**Reactive oxygen species modulator 1 (Romo1) in Rattus norvegicus**

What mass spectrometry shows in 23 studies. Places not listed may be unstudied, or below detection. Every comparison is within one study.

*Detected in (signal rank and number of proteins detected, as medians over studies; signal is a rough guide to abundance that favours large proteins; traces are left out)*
  kidney tubules  no. 550 of 5900 (1 study)
  glomerulus  no. 900 of 6200 (1 study)
  cerebral cortex  no. 970 of 3900 (1 study)
  heart  no. 1300 of 4400 (5 studies, 630 to 2500)
  ovary  no. 1200 of 2400 (1 study)
  INS-1E cells  no. 2500 of 10000 (1 study)
  heart left ventricle  no. 1800 of 3400 (3 studies, 390 to 2000)
  atrial cardiomyocytes  no. 2400 of 4400 (1 study)
  medial amygdala  no. 2500 of 4500 (1 study)
  hippocampus  no. 3600 of 8500 (2 studies, 2200 to 5000)
  cardiomyocytes  no. 2500 of 4000 (1 study)
  cultured neuronal cells  no. 3200 of 6300 (1 study)
  liver  no. 2600 of 3700 (3 studies, 1300 to 2700)
  trigeminal ganglion  no. 3300 of 4800 (1 study)
  NR8383 cells  no. 3700 of 6000 (1 study)

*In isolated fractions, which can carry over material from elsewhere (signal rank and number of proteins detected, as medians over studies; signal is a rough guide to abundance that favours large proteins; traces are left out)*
  INS-1E cells, membranes  no. 1300 of 9300 (1 study)
  INS-1E cells, nucleus  no. 1700 of 9300 (1 study)

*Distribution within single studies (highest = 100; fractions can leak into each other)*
  fractions of INS-1E cells: membranes 100, nucleus 88, whole 45

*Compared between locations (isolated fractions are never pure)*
  Rattus norvegicus INS-1E cells | membrane fraction vs total lysate | 1.8-fold higher (n=3)
  Rattus norvegicus INS-1E cells | nucleus vs total lysate | 1.8-fold higher (n=3)